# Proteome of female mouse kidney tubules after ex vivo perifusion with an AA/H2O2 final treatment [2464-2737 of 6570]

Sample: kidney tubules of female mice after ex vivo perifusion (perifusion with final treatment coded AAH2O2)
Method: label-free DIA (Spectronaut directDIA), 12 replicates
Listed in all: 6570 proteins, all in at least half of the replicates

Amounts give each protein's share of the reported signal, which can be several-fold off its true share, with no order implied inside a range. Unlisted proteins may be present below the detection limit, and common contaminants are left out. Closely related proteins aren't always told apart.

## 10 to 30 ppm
gene	description
Abcb1a	ATP-dependent translocase ABCB1
Abcf3	ATP-binding cassette sub-family F member 3
Abhd10	Palmitoyl-protein thioesterase ABHD10, mitochondrial
Abhd16a	Phosphatidylserine lipase ABHD16A
Aga	N(4)-(beta-N-acetylglucosaminyl)-L-asparaginase
Agfg2	Arf-GAP domain and FG repeat-containing protein 2
Ago2	Protein argonaute-2
Agpat1	1-acyl-sn-glycerol-3-phosphate acyltransferase alpha
Alg5	Dolichyl-phosphate beta-glucosyltransferase
Ankrd11	Ankyrin repeat domain-containing protein 11
Ap3m1	AP-3 complex subunit mu-1
Arfgap2	ADP-ribosylation factor GTPase-activating protein 2
Arfgef2	Brefeldin A-inhibited guanine nucleotide-exchange protein 2
Arhgap17	Rho GTPase-activating protein 17
Arhgap18	Rho GTPase-activating protein 18
Arhgap24	Rho GTPase-activating protein 24
Arhgef2	Rho guanine nucleotide exchange factor 2
Arhgef7	Rho guanine nucleotide exchange factor 7
Arl6	ADP-ribosylation factor-like protein 6
Aspscr1	Tether containing UBX domain for GLUT4
Atl2	Atlastin-2
Atp6ap2	Renin receptor
Atpaf2	ATP synthase mitochondrial F1 complex assembly factor 2
Atxn10	Ataxin-10
Bad	Bcl2-associated agonist of cell death
Baiap2l1	BAR/IMD domain-containing adapter protein 2-like 1
Bckdhb	2-oxoisovalerate dehydrogenase subunit beta, mitochondrial
Blmh	Bleomycin hydrolase
Bnip1	Vesicle transport protein SEC20
Card19	Caspase recruitment domain-containing protein 19
Card6	Caspase recruitment domain family, member 6
Casr	Extracellular calcium-sensing receptor
Ccdc127	Coiled-coil domain-containing protein 127
Ccny	Cyclin-Y
Cd200	OX-2 membrane glycoprotein
Cd47	Leukocyte surface antigen CD47
Cd81	CD81 antigen
Cd82	CD82 antigen
Ces2g	Carboxylic ester hydrolase
Chmp3	Charged multivesicular body protein 3
Chuk	Inhibitor of nuclear factor kappa-B kinase subunit alpha
Cideb	Lipid transferase CIDEB
Clptm1	Putative lipid scramblase CLPTM1
Cmc2	COX assembly mitochondrial protein 2 homolog
Cops7a	COP9 signalosome complex subunit 7a
Cox16	Cytochrome c oxidase assembly protein COX16 homolog, mitochondrial
Cpne1	Copine-1
Creld2	Protein disulfide isomerase Creld2
Csnk2a1	Casein kinase II subunit alpha
Csnk2b	Casein kinase II subunit beta
Ctbs	Di-N-acetylchitobiase
Ctsh	Pro-cathepsin H
Cutc	Copper homeostasis protein cutC homolog
Cxadr	Coxsackievirus and adenovirus receptor homolog
Cyp1b1	Cytochrome P450 1B1
Cyp2d22	Cytochrome P450
Dctn4	Dynactin subunit 4
Ddn	Dendrin
Ddx19a	ATP-dependent RNA helicase DDX19A
Ddx21	Nucleolar RNA helicase 2
Ddx46	Probable ATP-dependent RNA helicase DDX46
Dguok	Deoxyguanosine kinase, mitochondrial
Dhrs11	Dehydrogenase/reductase SDR family member 11
Dmd	Dystrophin
Dnaja1	DnaJ homolog subfamily A member 1
Dnajc6	Auxilin
Dnajc7	DnaJ homolog subfamily C member 7
Dpm3	Dolichol-phosphate mannosyltransferase subunit 3
Egf	Pro-epidermal growth factor
Eif1	Eukaryotic translation initiation factor 1
Eif3c	Eukaryotic translation initiation factor 3 subunit C
Eif4h	Eukaryotic translation initiation factor 4H
Eif5	Eukaryotic translation initiation factor 5
Eif5b	Eukaryotic translation initiation factor 5B
Elmod2	ELMO domain-containing protein 2
Emc10	ER membrane protein complex subunit 10
Enpp6	Glycerophosphocholine cholinephosphodiesterase ENPP6
Epb41l2	Band 4.1-like protein 2
Fam20b	Glycosaminoglycan xylosylkinase
Fcgrt	IgG receptor FcRn large subunit p51
Fcho2	F-BAR domain only protein 2
Fgb	Fibrinogen beta chain
Fhit	Bis(5'-adenosyl)-triphosphatase
Flcn	Folliculin
Fmn1	Formin-1
Fn3krp	Ketosamine-3-kinase
Fnbp1l	Formin-binding protein 1-like
Fubp3	Far upstream element (FUSE) binding protein 3
Fuca1	Tissue alpha-L-fucosidase
Fut8	Alpha-(1,6)-fucosyltransferase
Gadd45gip1	Large ribosomal subunit protein mL64
Galnt2	Polypeptide N-acetylgalactosaminyltransferase 2
Gipc1	PDZ domain-containing protein GIPC1
Gm56451	Predicted gene, 56451
Gmds	GDP-mannose 4,6 dehydratase
Golgb1	Golgin B1
Gpat3	Glycerol-3-phosphate acyltransferase 3
Grsf1	G-rich sequence factor 1
Guf1	Translation factor Guf1, mitochondrial
Hccs	Holocytochrome c-type synthase
Hint3	Adenosine 5'-monophosphoramidase HINT3
Hip1r	Huntingtin-interacting protein 1-related protein
Hnrnpll	Heterogeneous nuclear ribonucleoprotein L-like
Hopx	Homeodomain-only protein
Hspa4l	Heat shock 70 kDa protein 4L
Igf2r	Cation-independent mannose-6-phosphate receptor
Igsf11	Immunoglobulin superfamily member 11
Ilf2	Interleukin enhancer-binding factor 2
Impa2	Inositol monophosphatase 2
Inpp5f	Phosphatidylinositide phosphatase SAC2
Insr	Insulin receptor
Irf3	Interferon regulatory factor 3
Kank1	KN motif and ankyrin repeat domains 1
Kiaa2013	Uncharacterized protein KIAA2013
Kpna3	Importin subunit alpha-4
Kpna4	Importin subunit alpha-3
Lamtor5	Ragulator complex protein LAMTOR5
Lars1	Leucine--tRNA ligase, cytoplasmic
Lgals3	Galectin-3
Lias	Lipoyl synthase, mitochondrial
Lims1	LIM and senescent cell antigen-like-containing domain protein 1
Lin7c	Protein lin-7 homolog C
Lman2l	VIP36-like protein
Lmbrd2	G-protein coupled receptor-associated protein LMBRD2
Lratd2	LRAT domain containing 1
Lrp1	Prolow-density lipoprotein receptor-related protein 1
Lrrc8d	Volume-regulated anion channel subunit LRRC8D
Lyrm2	LYR motif-containing protein 2
Magi2	Membrane-associated guanylate kinase, WW and PDZ domain-containing protein 2
Map2k4	Dual specificity mitogen-activated protein kinase kinase 4
Mapk14	Mitogen-activated protein kinase 14
Mark3	MAP/microtubule affinity-regulating kinase 3
Mcu	Calcium uniporter protein, mitochondrial
Me2	NAD-dependent malic enzyme, mitochondrial
Mfge8	Lactadherin
Mroh1	Maestro heat-like repeat-containing protein family member 1
Mrpl39	Large ribosomal subunit protein mL39
Mtif2	Translation initiation factor IF-2, mitochondrial
Mtrex	Exosome RNA helicase MTR4
Mtss1	Protein MTSS 1
Mup3	Major urinary protein 3
Myl9	Myosin regulatory light polypeptide 9
Myo19	Unconventional myosin-XIX
Myof	Myoferlin
Nars2	Asparaginyl-tRNA synthetase
Nasp	Nuclear autoantigenic sperm protein
Nenf	Neudesin
Nfic	Nuclear factor 1 C-type
Nhlrc2	NHL repeat-containing protein 2
Nhlrc3	NHL repeat-containing protein 3
Niban1	Protein Niban 1
Nlrx1	NLR family member X1
Nmrk1	Nicotinamide riboside kinase 1
Nt5c2	Cytosolic purine 5'-nucleotidase
Nudt8	Mitochondrial coenzyme A diphosphatase NUDT8
Nup153	Nuclear pore complex protein Nup153
Pabpc4	Polyadenylate-binding protein
Pabpn1	Polyadenylate-binding protein 2
Pafah1b2	Platelet-activating factor acetylhydrolase IB subunit alpha2
Palm3	Paralemmin-3
Parp1	Poly [ADP-ribose] polymerase 1
Pecam1	Platelet endothelial cell adhesion molecule
Pex14	Peroxisomal membrane protein PEX14
Pex19	Peroxisomal biogenesis factor 19
Phf5a	PHD finger-like domain-containing protein 5A
Pik3c2a	Phosphatidylinositol 4-phosphate 3-kinase C2 domain-containing subunit alpha
Plekhg3	Pleckstrin homology domain-containing family G member 3
Plxdc2	Plexin domain-containing protein 2
Ppfibp1	Liprin-beta-1
Ppox	Protoporphyrinogen oxidase
Ppp1r12a	Protein phosphatase 1 regulatory subunit 12A
Ppp1r7	Protein phosphatase 1 regulatory subunit 7
Ppt1	Palmitoyl-protein thioesterase 1
Prkcd	Protein kinase C delta type
Prpf40a	Pre-mRNA-processing factor 40 homolog A
Prpsap1	Phosphoribosyl pyrophosphate synthase-associated protein 1
Prrc2a	Protein PRRC2A
Psmd12	26S proteasome non-ATPase regulatory subunit 12
Psmg2	Proteasome assembly chaperone 2
Ptar1	Protein prenyltransferase alpha subunit repeat containing 1
Ptpn11	Tyrosine-protein phosphatase non-receptor type 11
Ptpra	Receptor-type tyrosine-protein phosphatase alpha
Ptrhd1	Putative peptidyl-tRNA hydrolase PTRHD1
Pygm	Glycogen phosphorylase, muscle form
Q6PIU9	Uncharacterized protein FLJ45252 homolog
QNG1	Queuosine 5'-phosphate N-glycosylase/hydrolase
Qrsl1	Glutamyl-tRNA(Gln) amidotransferase subunit A, mitochondrial
Rab27a	Ras-related protein Rab-27A
Rab33b	Ras-related protein Rab-33B
Rab34	Ras-related protein Rab-34
Rbm22	Pre-mRNA-splicing factor RBM22
Rbm3	RNA-binding protein 3
Rdh10	Retinol dehydrogenase 10
Rfc2	Replication factor C subunit 2
Rmnd1	Required for meiotic nuclear division protein 1 homolog
Rnf20	E3 ubiquitin-protein ligase BRE1A
Rogdi	Protein rogdi homolog
Rp2	Protein XRP2
Rpl22l1	Ribosomal protein eL22-like 1
Rps5	Small ribosomal subunit protein uS7
Rps6ka3	Ribosomal protein S6 kinase alpha-3
RtcA	RNA 3'-terminal phosphate cyclase
Sars2	Serine--tRNA ligase, mitochondrial
Scamp1	Secretory carrier-associated membrane protein 1
Scamp4	Secretory carrier-associated membrane protein 4
Scrn3	Secernin-3
Sec11a	Signal peptidase complex catalytic subunit SEC11A
Sec62	Translocation protein SEC62
Serpinb6	Serpin B6
Sf1	Splicing factor 1
Sfn	14-3-3 protein sigma
Shpk	Sedoheptulokinase
Sigmar1	Sigma non-opioid intracellular receptor 1
Sirt2	NAD-dependent protein deacetylase sirtuin-2
Slc12a6	Solute carrier family 12 member 6
Slc22a19	Solute carrier family 22 member 19
Slc26a4	Pendrin
Slc27a1	Long-chain fatty acid transport protein 1
Slc35b2	Adenosine 3'-phospho 5'-phosphosulfate transporter 1
Slc7a6os	Probable RNA polymerase II nuclear localization protein SLC7A6OS
Slc7a9	b(0,+)-type amino acid transporter 1
Smap2	Stromal membrane-associated protein 2
Snu13	NHP2-like protein 1
Snx18	Sorting nexin-18
Spire1	Protein spire homolog 1
Srpra	Signal recognition particle receptor subunit alpha
Srsf10	Serine/arginine-rich splicing factor 10
Srsf9	Serine/arginine-rich splicing factor 9
Stau1	Double-stranded RNA-binding protein Staufen homolog 1
Stx3	Syntaxin-3
Sumo1	Small ubiquitin-related modifier 1
Swap70	Switch-associated protein 70
Tamm41	Phosphatidate cytidylyltransferase, mitochondrial
Tbc1d10b	TBC1 domain family member 10B
Tcerg1	Transcription elongation regulator 1
Tecta	Alpha-tectorin
Timm10b	Mitochondrial import inner membrane translocase subunit Tim10 B
Timp3	Metalloproteinase inhibitor 3
Tm9sf3	Transmembrane 9 superfamily member 3
Tmed1	Transmembrane emp24 domain-containing protein 1
Tmed2	Transmembrane emp24 domain-containing protein 2
Tmed5	Transmembrane emp24 domain-containing protein 5
Tmem106b	Transmembrane protein 106B
Tmem120a	Transmembrane protein 120A
Tmem186	Transmembrane protein 186
Tmem43	Transmembrane protein 43
Tmem70	Transmembrane protein 70, mitochondrial
Tmx3	Protein disulfide-isomerase TMX3
Tomm22	Mitochondrial import receptor subunit TOM22 homolog
Tomm34	Mitochondrial import receptor subunit TOM34
Tor1aip2	Torsin-1A-interacting protein 2
Tradd	Tumor necrosis factor receptor type 1-associated DEATH domain protein
Trak2	Trafficking protein, kinesin binding 2
Trappc13	Trafficking protein particle complex subunit 13
Trappc2l	Trafficking protein particle complex subunit 2-like protein
Trip6	Thyroid receptor-interacting protein 6
Trmt10c	tRNA methyltransferase 10 homolog C
Ttc19	Tetratricopeptide repeat protein 19, mitochondrial
Ubap2l	Ubiquitin-associated protein 2-like
Ube3a	Ubiquitin-protein ligase E3A
Ubxn1	UBX domain-containing protein 1
Uchl3	Ubiquitin carboxyl-terminal hydrolase isozyme L3
Uchl5	Ubiquitin carboxyl-terminal hydrolase isozyme L5
Ugt1a1	UDP-glucuronosyltransferase 1A1
Usp14	Ubiquitin carboxyl-terminal hydrolase 14
Vdr	Vitamin D3 receptor
Vps45	Vacuolar protein sorting-associated protein 45
Vta1	Vacuolar protein sorting-associated protein VTA1 homolog
Wasf2	Actin-binding protein WASF2
Washc4	WASH complex subunit 4
Wbp2	WW domain-binding protein 2
Xab2	Pre-mRNA-splicing factor SYF1
Xrcc5	X-ray repair cross-complementing protein 5
Znf185	Zinc finger protein 185